# BABAM1 BRISC and BRCA1 A complex member 1 in Gallus gallus

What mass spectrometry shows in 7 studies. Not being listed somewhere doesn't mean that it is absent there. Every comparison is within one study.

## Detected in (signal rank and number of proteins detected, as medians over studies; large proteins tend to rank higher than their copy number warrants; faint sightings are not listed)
midbrain — #970 of 5800 (1 study)
chondrogenic micromass culture — #1800 of 5900 (1 study)
brain — #2400 of 6300 (1 study)
DT40 cells — #2300 of 5100 (2 studies, 800 to 3900)
bursa of Fabricius (Gallus gallus with Reticuloendotheliosis virus) — #2600 of 5600 (1 study)
liver — #2800 of 5300 (1 study)

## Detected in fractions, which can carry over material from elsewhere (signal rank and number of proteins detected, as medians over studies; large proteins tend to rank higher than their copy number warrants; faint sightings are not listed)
DT40 cells, chromatin — #1700 of 5700 (1 study)